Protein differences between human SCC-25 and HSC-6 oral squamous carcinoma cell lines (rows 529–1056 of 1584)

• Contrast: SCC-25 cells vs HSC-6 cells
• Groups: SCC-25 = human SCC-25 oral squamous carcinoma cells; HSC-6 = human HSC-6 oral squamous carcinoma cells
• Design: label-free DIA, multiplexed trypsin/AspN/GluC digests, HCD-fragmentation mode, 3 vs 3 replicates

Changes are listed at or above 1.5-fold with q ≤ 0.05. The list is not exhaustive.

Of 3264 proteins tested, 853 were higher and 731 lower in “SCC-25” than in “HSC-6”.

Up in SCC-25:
symbol	accession	fold	consistent_replicates
CAVIN3	Q969G5	3.7-fold	3/3
PDLIM7	Q9NR12	3.7-fold	3/3
STAT1	P42224	3.7-fold	3/3
CYB5R1	Q9UHQ9	3.7-fold	3/3
MMP14	P50281	3.7-fold	3/3
MARCKS	P29966	3.7-fold	3/3
PPFIBP1	Q86W92	3.7-fold	3/3
TMEM165	Q9HC07	3.6-fold	3/3
DNASE2	O00115	3.6-fold	3/3
PLOD3	O60568	3.6-fold	3/3
BAG5	Q9UL15	3.6-fold	3/3
ARHGAP1	Q07960	3.6-fold	3/3
ALG2	Q9H553	3.6-fold	3/3
CYP2S1	Q96SQ9	3.6-fold	3/3
ILKAP	Q9H0C8	3.6-fold	3/3
ZNF598	Q86UK7	3.5-fold	3/3
CDA	P32320	3.5-fold	3/3
MAN2A1	Q16706	3.5-fold	3/3
SERPINB5	P36952	3.5-fold	3/3
CERS2	Q96G23	3.5-fold	3/3
PC	P11498	3.5-fold	3/3
CRYZ	Q08257	3.5-fold	3/3
TALDO1	P37837	3.4-fold	3/3
ARFIP2	P53365	3.4-fold	3/3
ITM2B	Q9Y287	3.4-fold	3/3
UBXN7	O94888	3.3-fold	3/3
PSME2	Q9UL46	3.3-fold	3/3
CALR	P27797	3.3-fold	3/3
ENAH	Q8N8S7	3.3-fold	3/3
ZFPL1	O95159	3.3-fold	3/3
CISD1	Q9NZ45	3.3-fold	3/3
PRNP	P04156	3.3-fold	3/3
DIS3	Q9Y2L1	3.3-fold	3/3
ERAP1	Q9NZ08	3.3-fold	3/3
CAV1	Q03135	3.3-fold	3/3
STXBP3	O00186	3.2-fold	3/3
SCAMP3	O14828	3.2-fold	3/3
CNDP2	Q96KP4	3.2-fold	3/3
DPH5	Q9H2P9	3.2-fold	3/3
RO60	P10155	3.2-fold	3/3
GCDH	Q92947	3.2-fold	3/3
CALD1	Q05682	3.2-fold	3/3
LUZP1	Q86V48	3.2-fold	3/3
ATP6V1B2	P21281	3.2-fold	3/3
TMEM87A	Q8NBN3	3.2-fold	3/3
TRIM29	Q14134	3.2-fold	3/3
GM2A	P17900	3.2-fold	3/3
IKBIP	Q70UQ0	3.1-fold	3/3
GALNT6	Q8NCL4	3.1-fold	3/3
CD47	Q08722	3.1-fold	3/3
ARMC10	Q8N2F6	3.1-fold	3/3
SEC24C	P53992	3.1-fold	3/3
SERPINH1	P50454	3.1-fold	3/3
FOSL1	P15407	3.1-fold	3/3
APEX1	P27695	3.1-fold	3/3
ALDH2	P05091	3.1-fold	3/3
SET	Q01105	3.1-fold	3/3
MPST	P25325	3.1-fold	3/3
YIPF5	Q969M3	3.1-fold	3/3
ANXA8L1	Q5VT79	3.1-fold	3/3
PPIC	P45877	3.1-fold	3/3
GPR180	Q86V85	3.1-fold	3/3
MARCKSL1	P49006	3.1-fold	3/3
PCK2	Q16822	3.1-fold	3/3
UGDH	O60701	3-fold	3/3
CYB5R3	P00387	3-fold	3/3
REEP5	Q00765	3-fold	3/3
DCUN1D5	Q9BTE7	3-fold	3/3
DTX3L	Q8TDB6	3-fold	3/3
TMSB4X	P62328	3-fold	3/3
GALNT3	Q14435	3-fold	3/3
PRDX2	P32119	2.9-fold	3/3
CASK	O14936	2.9-fold	3/3
ITGA2	P17301	2.9-fold	3/3
ERLIN1	O75477	2.9-fold	3/3
RBMS1	P29558	2.9-fold	3/3
COL17A1	Q9UMD9	2.9-fold	3/3
GRN	P28799	2.9-fold	3/3
METTL3	Q86U44	2.9-fold	3/3
RAP1A	P62834	2.9-fold	3/3
SURF4	O15260	2.9-fold	3/3
TPBG	Q13641	2.9-fold	3/3
SFN	P31947	2.9-fold	3/3
GNAI3	P08754	2.9-fold	3/3
GMPS	P49915	2.9-fold	3/3
TMED7	Q9Y3B3	2.9-fold	3/3
RPL36AL	Q969Q0	2.8-fold	3/3
MORC3	Q14149	2.8-fold	3/3
CDC42BPB	Q9Y5S2	2.8-fold	3/3
ANKFY1	Q9P2R3	2.8-fold	3/3
CFL2	Q9Y281	2.8-fold	3/3
TMTC3	Q6ZXV5	2.8-fold	3/3
CRYBG1	Q9Y4K1	2.8-fold	3/3
SEL1L	Q9UBV2	2.8-fold	3/3
SLC7A1	P30825	2.8-fold	3/3
STX4	Q12846	2.8-fold	3/3
IFIT3	O14879	2.8-fold	3/3
FNDC3B	Q53EP0	2.8-fold	3/3
BCAM	P50895	2.8-fold	3/3
ETFDH	Q16134	2.8-fold	3/3
MAP4K4	O95819	2.8-fold	3/3
ANXA8	P13928	2.7-fold	3/3
FBXO2	Q9UK22	2.7-fold	3/3
SCARB2	Q14108	2.7-fold	3/3
LAMTOR2	Q9Y2Q5	2.7-fold	3/3
PSME3IP1	Q9GZU8	2.7-fold	3/3
EHD1	Q9H4M9	2.7-fold	3/3
YWHAG	P61981	2.7-fold	3/3
TYSND1	Q2T9J0	2.7-fold	3/3
LUC7L	Q9NQ29	2.7-fold	3/3
RAB18	Q9NP72	2.7-fold	3/3
PAPOLA	P51003	2.7-fold	3/3
FAHD2A	Q96GK7	2.7-fold	3/3
KIF5B	P33176	2.7-fold	3/3
ISOC2	Q96AB3	2.7-fold	3/3
EIF2AK2	P19525	2.7-fold	3/3
ZNF622	Q969S3	2.7-fold	3/3
LGALS3	P17931	2.7-fold	3/3
KRT74	Q7RTS7	2.7-fold	3/3
TRMT6	Q9UJA5	2.6-fold	3/3
MAT2B	Q9NZL9	2.6-fold	3/3
NACC1	Q96RE7	2.6-fold	3/3
IDH2	P48735	2.6-fold	3/3
PLP2	Q04941	2.6-fold	3/3
LUC7L2	Q9Y383	2.6-fold	3/3
STX7	O15400	2.6-fold	3/3
ALDH16A1	Q8IZ83	2.6-fold	3/3
AP2M1	Q96CW1	2.6-fold	3/3
RETSAT	Q6NUM9	2.6-fold	3/3
XRCC4	Q13426	2.6-fold	3/3
RAI14	Q9P0K7	2.6-fold	3/3
DHX36	Q9H2U1	2.6-fold	3/3
HDGF	P51858	2.6-fold	3/3
RBM3	P98179	2.6-fold	3/3
THUMPD1	Q9NXG2	2.6-fold	3/3
SRP72	O76094	2.6-fold	3/3
ANP32A	P39687	2.6-fold	3/3
DSTN	P60981	2.6-fold	3/3
MAN1B1	Q9UKM7	2.5-fold	3/3
HUWE1	Q7Z6Z7	2.5-fold	3/3
SRP68	Q9UHB9	2.5-fold	3/3
NECTIN1	Q15223	2.5-fold	3/3
ANP32E	Q9BTT0	2.5-fold	3/3
SRP19	P09132	2.5-fold	3/3
THYN1	Q9P016	2.5-fold	3/3
TMEM205	Q6UW68	2.5-fold	3/3
CNN3	Q15417	2.5-fold	3/3
ATP6V1G1	O75348	2.5-fold	3/3
PPP1R18	Q6NYC8	2.5-fold	3/3
FHL2	Q14192	2.5-fold	3/3
P3H1	Q32P28	2.5-fold	3/3
GSTO1	P78417	2.5-fold	3/3
MEAK7	Q6P9B6	2.5-fold	3/3
NOSIP	Q9Y314	2.5-fold	3/3
APLP2	Q06481	2.5-fold	3/3
PMPCA	Q10713	2.5-fold	3/3
PHRF1	Q9P1Y6	2.5-fold	2/2
RRBP1	Q9P2E9	2.5-fold	3/3
NASP	P49321	2.4-fold	3/3
AGTRAP	Q6RW13	2.4-fold	3/3
GBA1	P04062	2.4-fold	3/3
ITGAV	P06756	2.4-fold	3/3
PRRC1	Q96M27	2.4-fold	3/3
P4HA1	P13674	2.4-fold	3/3
FN1	P02751	2.4-fold	3/3
SDHB	P21912	2.4-fold	3/3
PTPN2	P17706	2.4-fold	3/3
SAMHD1	Q9Y3Z3	2.4-fold	3/3
CLTB	P09497	2.4-fold	3/3
RER1	O15258	2.4-fold	3/3
TOM1	O60784	2.4-fold	3/3
SLC27A4	Q6P1M0	2.4-fold	3/3
HYOU1	Q9Y4L1	2.4-fold	3/3
PRKRA	O75569	2.4-fold	3/3
PURB	Q96QR8	2.4-fold	3/3
DHRS7	Q9Y394	2.4-fold	3/3
RPP14	O95059	2.4-fold	3/3
PLOD2	O00469	2.4-fold	3/3
LRRC47	Q8N1G4	2.4-fold	3/3
POLR1E	Q9GZS1	2.4-fold	3/3
PPM1G	O15355	2.4-fold	3/3
TMED2	Q15363	2.4-fold	3/3
KLC1/KLC2	Q07866	2.4-fold	3/3
ITGA3	P26006	2.4-fold	3/3
DNAJC10	Q8IXB1	2.4-fold	3/3
PPIL4	Q8WUA2	2.4-fold	3/3
RALA	P11233	2.4-fold	3/3
LAD1	O00515	2.4-fold	3/3
TST	Q16762	2.4-fold	3/3
CDKN2AIP	Q9NXV6	2.3-fold	3/3
TNKS1BP1	Q9C0C2	2.3-fold	3/3
RHOG	P84095	2.3-fold	3/3
RHEB	Q15382	2.3-fold	3/3
FAM3C	Q92520	2.3-fold	3/3
MOGS	Q13724	2.3-fold	3/3
ERC1	Q8IUD2	2.3-fold	3/3
SLC39A7	Q92504	2.3-fold	3/3
PISD	Q9UG56	2.3-fold	3/3
CALU	O43852	2.3-fold	3/3
TMX2	Q9Y320	2.3-fold	3/3
ECI2	O75521	2.3-fold	3/3
BICD2	Q8TD16	2.3-fold	3/3
CTTN	Q14247	2.3-fold	3/3
LAMTOR5	O43504	2.3-fold	3/3
LAMTOR3	Q9UHA4	2.3-fold	3/3
PLOD1	Q02809	2.3-fold	3/3
HCCS	P53701	2.3-fold	3/3
GMFB	P60983	2.3-fold	3/3
HSPA5	P11021	2.3-fold	3/3
SLC25A12	O75746	2.3-fold	3/3
DIMT1	Q9UNQ2	2.3-fold	3/3
COQ3	Q9NZJ6	2.3-fold	3/3
CD58	P19256	2.3-fold	3/3
PSME1	Q06323	2.3-fold	3/3
VTI1B	Q9UEU0	2.3-fold	3/3
VPS35	Q96QK1	2.3-fold	3/3
SP110	Q9HB58	2.3-fold	3/3
PBXIP1	Q96AQ6	2.2-fold	3/3
SUGP1	Q8IWZ8	2.2-fold	3/3
FKBP2	P26885	2.2-fold	3/3
MDH2	P40926	2.2-fold	3/3
SDF4	Q9BRK5	2.2-fold	3/3
CAMK2D	Q13557	2.2-fold	3/3
SEC63	Q9UGP8	2.2-fold	3/3
CYP51A1	Q16850	2.2-fold	3/3
CMSS1	Q9BQ75	2.2-fold	3/3
DNAJC13	O75165	2.2-fold	3/3
YIF1A	O95070	2.2-fold	3/3
RAB7A	P51149	2.2-fold	3/3
TOLLIP	Q9H0E2	2.2-fold	3/3
RTN4	Q9NQC3	2.2-fold	3/3
ABCC1	P33527	2.2-fold	3/3
FHAD1	B1AJZ9	2.2-fold	3/3
CDC20	Q12834	2.2-fold	3/3
PKN2	Q16513	2.2-fold	3/3
SCFD1	Q8WVM8	2.2-fold	3/3
NHERF2	Q15599	2.2-fold	3/3
ANO6	Q4KMQ2	2.2-fold	3/3
DSG2	Q14126	2.2-fold	3/3
SQOR	Q9Y6N5	2.2-fold	3/3
HMGCL	P35914	2.2-fold	3/3
TMED10	P49755	2.2-fold	3/3
TXN2	Q99757	2.2-fold	3/3
PRORP	O15091	2.2-fold	3/3
ESYT1	Q9BSJ8	2.2-fold	3/3
DDX1	Q92499	2.2-fold	3/3
SLC25A4	P12235	2.2-fold	3/3
GOLGA1	Q92805	2.2-fold	3/3
TMED5	Q9Y3A6	2.2-fold	3/3
SLC25A13	Q9UJS0	2.2-fold	3/3
SRP54	P61011	2.2-fold	3/3
RTRAF	Q9Y224	2.2-fold	3/3
DSP	P15924	2.2-fold	3/3
LMAN2	Q12907	2.2-fold	3/3
GTF2E1	P29083	2.1-fold	3/3
DNAJC9	Q8WXX5	2.1-fold	3/3
ATP6V0D1	P61421	2.1-fold	3/3
TIMP3	P35625	2.1-fold	3/3
CD81	P60033	2.1-fold	3/3
HRAS	P01112	2.1-fold	3/3
MTCH1	Q9NZJ7	2.1-fold	3/3
JUNB	P17275	2.1-fold	3/3
SNX3	O60493	2.1-fold	3/3
USO1	O60763	2.1-fold	3/3

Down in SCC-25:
gene_name	accession	fold	consistent_replicates
ZMAT2	Q96NC0	2.5-fold	3/3
DDX55	Q8NHQ9	2.5-fold	3/3
HEXIM1	O94992	2.5-fold	3/3
OCIAD1	Q9NX40	2.5-fold	3/3
TRA2A	Q13595	2.5-fold	3/3
SNX6	Q9UNH7	2.5-fold	3/3
BAIAP2	Q9UQB8	2.5-fold	3/3
THOC6	Q86W42	2.5-fold	3/3
NKRF	O15226	2.5-fold	3/3
KNOP1	Q1ED39	2.5-fold	2/2
DNAJC7	Q99615	2.5-fold	3/3
STX16	O14662	2.5-fold	3/3
SART1	O43290	2.5-fold	3/3
SCRIB	Q14160	2.5-fold	3/3
DNAJA3	Q96EY1	2.5-fold	3/3
KRT10	P13645	2.5-fold	3/3
CCDC51	Q96ER9	2.5-fold	3/3
PARP2	Q9UGN5	2.5-fold	3/3
H3C1	P68431	2.5-fold	3/3
NCAPH	Q15003	2.4-fold	2/2
ZMYND8	Q9ULU4	2.4-fold	3/3
ATRX	P46100	2.4-fold	3/3
PRKAR1A	P10644	2.4-fold	3/3
GTF3C1	Q12789	2.4-fold	3/3
NDUFA3	O95167	2.4-fold	3/3
TMPO	P42166	2.4-fold	3/3
SMARCB1	Q12824	2.4-fold	3/3
RRP36	Q96EU6	2.4-fold	3/3
ATIC	P31939	2.4-fold	3/3
SNRNP40	Q96DI7	2.4-fold	3/3
POLDIP3	Q9BY77	2.4-fold	3/3
ERAL1	O75616	2.4-fold	3/3
DSC2	Q02487	2.4-fold	3/3
AKAP8L	Q9ULX6	2.4-fold	3/3
NUCB2	P80303	2.4-fold	3/3
MED15	Q96RN5	2.4-fold	3/3
DDX27	Q96GQ7	2.4-fold	3/3
RPS19BP1	Q86WX3	2.4-fold	3/3
RRP9	O43818	2.4-fold	3/3
ACP1	P24666	2.4-fold	3/3
PCCB	P05166	2.4-fold	3/3
PRKDC	P78527	2.4-fold	3/3
MAK16	Q9BXY0	2.4-fold	3/3
AAAS	Q9NRG9	2.4-fold	3/3
MED21	Q13503	2.3-fold	2/2
AIMP2	Q13155	2.3-fold	3/3
AIMP1	Q12904	2.3-fold	3/3
HNRNPM	P52272	2.3-fold	3/3
HEXA	P06865	2.3-fold	3/3
IRF2BPL	Q9H1B7	2.3-fold	3/3
DPP3	Q9NY33	2.3-fold	3/3
ASPH	Q12797	2.3-fold	3/3
MTHFD2	P13995	2.3-fold	3/3
MIF	P14174	2.3-fold	3/3
RHOT2	Q8IXI1	2.3-fold	3/3
TFG	Q92734	2.3-fold	3/3
TUBB8	Q3ZCM7	2.3-fold	3/3
JPT1	Q9UK76	2.3-fold	3/3
H1-5	P16401	2.3-fold	3/3
RAP2B	P61225	2.3-fold	3/3
IDH3A	P50213	2.3-fold	3/3
YES1	P07947	2.3-fold	3/3
PGM2	Q96G03	2.3-fold	3/3
EEF1E1	O43324	2.3-fold	3/3
EZR	P15311	2.3-fold	3/3
TAF6	P49848	2.3-fold	2/2
MAPK1	P28482	2.2-fold	3/3
STAU1	O95793	2.2-fold	3/3
SP140L	Q9H930	2.2-fold	2/2
DDX52	Q9Y2R4	2.2-fold	3/3
DNAJA1	P31689	2.2-fold	3/3
MBD3	O95983	2.2-fold	3/3
STMN1	P16949	2.2-fold	3/3
PPP3R1	P63098	2.2-fold	3/3
LARS1	Q9P2J5	2.2-fold	3/3
MARS1	P56192	2.2-fold	3/3
ALDH3A2	P51648	2.2-fold	3/3
SFSWAP	Q12872	2.2-fold	3/3
EPB41L1	Q9H4G0	2.2-fold	3/3
TRNT1	Q96Q11	2.2-fold	3/3
SPOUT1	Q5T280	2.2-fold	3/3
STK3	Q13188	2.2-fold	3/3
ACADSB	P45954	2.2-fold	3/3
TUBB2A/TUBB2B	Q13885	2.2-fold	3/3
TOP1	P11387	2.2-fold	3/3
DDX47	Q9H0S4	2.2-fold	3/3
RAP2C	Q9Y3L5	2.2-fold	3/3
ARID1A	O14497	2.2-fold	3/3
CYB5A	P00167	2.2-fold	2/2
PFN1	P07737	2.2-fold	3/3
ABHD10	Q9NUJ1	2.2-fold	3/3
ATPAF2	Q8N5M1	2.2-fold	3/3
NDUFA7	O95182	2.2-fold	3/3
TSNAX	Q99598	2.2-fold	3/3
CWC15	Q9P013	2.2-fold	3/3
RPRD2	Q5VT52	2.2-fold	3/3
GPT2	Q8TD30	2.2-fold	2/2
PAXBP1	Q9Y5B6	2.2-fold	3/3
ARHGDIA	P52565	2.2-fold	3/3
HMGN3	Q15651	2.2-fold	3/3
MTPN	P58546	2.2-fold	3/3
PACSIN3	Q9UKS6	2.2-fold	3/3
GFUS	Q13630	2.2-fold	3/3
CTSC	P53634	2.2-fold	3/3
CLPP	Q16740	2.2-fold	3/3
NDC1	Q9BTX1	2.2-fold	3/3
PPP1R10	Q96QC0	2.1-fold	3/3
BDH1	Q02338	2.1-fold	3/3
FDXR	P22570	2.1-fold	3/3
NDUFB1	O75438	2.1-fold	3/3
NHSL3	Q9P206	2.1-fold	3/3
TMEM256	Q8N2U0	2.1-fold	3/3
ADAM10	O14672	2.1-fold	3/3
UBQLN4	Q9NRR5	2.1-fold	3/3
DDX51	Q8N8A6	2.1-fold	2/2
HIBADH	P31937	2.1-fold	3/3
THOC1	Q96FV9	2.1-fold	3/3
FAR1	Q8WVX9	2.1-fold	3/3
PKP2	Q99959	2.1-fold	3/3
UTP18	Q9Y5J1	2.1-fold	3/3
RELA	Q04206	2.1-fold	3/3
PDXDC1	Q6P996	2.1-fold	3/3
HSPA4L	O95757	2.1-fold	3/3
H2BC26	Q8N257	2.1-fold	3/3
SMARCC1	Q92922	2.1-fold	3/3
GTF2H1	P32780	2.1-fold	2/2
RAB25	P57735	2.1-fold	3/3
TIMM13	Q9Y5L4	2.1-fold	3/3
DEK	P35659	2.1-fold	3/3
ARPC1A	Q92747	2.1-fold	3/3
PRC1	O43663	2.1-fold	3/3
HINT1	P49773	2.1-fold	3/3
TOP2B	Q02880	2.1-fold	3/3
MT2A	P02795	2.1-fold	3/3
SCPEP1	Q9HB40	2.1-fold	3/3
ELAVL1	Q15717	2.1-fold	3/3
CBX5	P45973	2.1-fold	3/3
PGAM5	Q96HS1	2.1-fold	3/3
ANKLE2	Q86XL3	2.1-fold	3/3
MDH1	P40925	2.1-fold	3/3
LSM14B	Q9BX40	2-fold	3/3
SMC2	O95347	2-fold	3/3
SAFB	Q15424	2-fold	3/3
USP39	Q53GS9	2-fold	3/3
TPM1	P09493	2-fold	3/3
CD2BP2	O95400	2-fold	3/3
SNAP23	O00161	2-fold	3/3
SDCBP	O00560	2-fold	3/3
GAPDH	P04406	2-fold	3/3
GATAD2A	Q86YP4	2-fold	3/3
SPRYD4	Q8WW59	2-fold	3/3
MTAP	Q13126	2-fold	3/3
MPRIP	Q6WCQ1	2-fold	3/3
SCCPDH	Q8NBX0	2-fold	3/3
MAGOH	P61326	2-fold	3/3
OCIAD2	Q56VL3	2-fold	3/3
DARS1	P14868	2-fold	3/3
TUBA1A	Q71U36	2-fold	3/3
THOC3	Q96J01	2-fold	3/3
DARS2	Q6PI48	2-fold	3/3
H4C1	P62805	2-fold	3/3
SMU1	Q2TAY7	2-fold	3/3
ACAA1	P09110	2-fold	3/3
SP3	Q02447	2-fold	2/2
NOL7	Q9UMY1	2-fold	3/3
JPT2	Q9H910	2-fold	3/3
NDUFA9	Q16795	2-fold	3/3
NCOA5	Q9HCD5	2-fold	3/3
COPS6	Q7L5N1	2-fold	3/3
EARS2	Q5JPH6	2-fold	3/3
SAFB2	Q14151	2-fold	3/3
TUBA1C	Q9BQE3	2-fold	3/3
DIAPH1	O60610	2-fold	3/3
VPS28	Q9UK41	2-fold	3/3
SHMT2	P34897	2-fold	3/3
AURKB	Q96GD4	2-fold	3/3
SEPTIN11	Q9NVA2	2-fold	3/3
LMNB1	P20700	2-fold	3/3
PDCD2L	Q9BRP1	2-fold	3/3
ACADVL	P49748	2-fold	3/3
SMC1B	Q8NDV3	2-fold	3/3
UMPS	P11172	1.9-fold	3/3
RBBP5	Q15291	1.9-fold	3/3
CD109	Q6YHK3	1.9-fold	3/3
MED8	Q96G25	1.9-fold	3/3
NUP37	Q8NFH4	1.9-fold	3/3
SLIRP	Q9GZT3	1.9-fold	3/3
BIRC5	O15392	1.9-fold	3/3
COTL1	Q14019	1.9-fold	3/3
DIDO1	Q9BTC0	1.9-fold	3/3
PNN	Q9H307	1.9-fold	3/3
TRIM27	P14373	1.9-fold	3/3
H3C15	Q71DI3	1.9-fold	3/3
YIPF6	Q96EC8	1.9-fold	3/3
PTDSS1	P48651	1.9-fold	3/3
NOC4L	Q9BVI4	1.9-fold	3/3
COMT	P21964	1.9-fold	3/3
MRPL30	Q8TCC3	1.9-fold	3/3
EAPP	Q56P03	1.9-fold	3/3
GTF3C3	Q9Y5Q9	1.9-fold	3/3
TUBA1B	P68363	1.9-fold	3/3
CPNE1	Q99829	1.9-fold	3/3
PPHLN1	Q8NEY8	1.9-fold	3/3
ZNF593	O00488	1.9-fold	3/3
MRPL11	Q9Y3B7	1.9-fold	3/3
IK	Q13123	1.9-fold	3/3
MRPS7	Q9Y2R9	1.9-fold	3/3
MTHFD1	P11586	1.9-fold	3/3
NTMT1	Q9BV86	1.9-fold	3/3
S100A16	Q96FQ6	1.9-fold	3/3
INCENP	Q9NQS7	1.9-fold	3/3
RANGAP1	P46060	1.9-fold	3/3
BANF1	O75531	1.9-fold	3/3
SMARCC2	Q8TAQ2	1.9-fold	3/3
MRPL45	Q9BRJ2	1.9-fold	3/3
UBE2V1	Q13404	1.9-fold	3/3
UTP14A	Q9BVJ6	1.9-fold	3/3
KIF22	Q14807	1.9-fold	3/3
MRM3	Q9HC36	1.9-fold	3/3
DNM1L	O00429	1.9-fold	3/3
SMAP	O00193	1.9-fold	3/3
PITPNB	P48739	1.9-fold	3/3
RBM26	Q5T8P6	1.9-fold	3/3
MAP2K1	Q02750	1.8-fold	3/3
TUBB3	Q13509	1.8-fold	3/3
PHIP	Q8WWQ0	1.8-fold	3/3
LYN	P07948	1.8-fold	3/3
CRKL	P46109	1.8-fold	3/3
FTL	P02792	1.8-fold	3/3
MFAP1	P55081	1.8-fold	3/3
KRT15	P19012	1.8-fold	3/3
NDUFA8	P51970	1.8-fold	3/3
RBMX2	Q9Y388	1.8-fold	3/3
SNAPIN	O95295	1.8-fold	3/3
HSPH1	Q92598	1.8-fold	3/3
XPNPEP3	Q9NQH7	1.8-fold	3/3
L2HGDH	Q9H9P8	1.8-fold	3/3
TJP1	Q07157	1.8-fold	3/3
GPATCH8	Q9UKJ3	1.8-fold	3/3
ANXA5	P08758	1.8-fold	3/3
RAB8A	P61006	1.8-fold	3/3
LGALS8	O00214	1.8-fold	3/3
IMP3	Q9NV31	1.8-fold	3/3
PTPMT1	Q8WUK0	1.8-fold	3/3
TUBB4B	P68371	1.8-fold	3/3
CHMP3	Q9Y3E7	1.8-fold	3/3
FTSJ3	Q8IY81	1.8-fold	3/3
PTGES	O14684	1.8-fold	3/3
MPHOSPH10	O00566	1.8-fold	3/3
CHLSN	Q9BRJ6	1.8-fold	3/3
AHSA1	O95433	1.8-fold	3/3
FMR1	Q06787	1.8-fold	3/3
LSM7	Q9UK45	1.8-fold	3/3
THOC7	Q6I9Y2	1.8-fold	3/3
RBM19	Q9Y4C8	1.8-fold	3/3
CTR9	Q6PD62	1.8-fold	3/3
ZGPAT	Q8N5A5	1.8-fold	3/3
BST2	Q10589	1.8-fold	3/3
C11orf98	E9PRG8	1.8-fold	3/3
IARS2	Q9NSE4	1.8-fold	3/3
ST13	P50502	1.8-fold	3/3
TPR	P12270	1.8-fold	3/3
KHSRP	Q92945	1.8-fold	3/3
RAVER1	Q8IY67	1.8-fold	3/3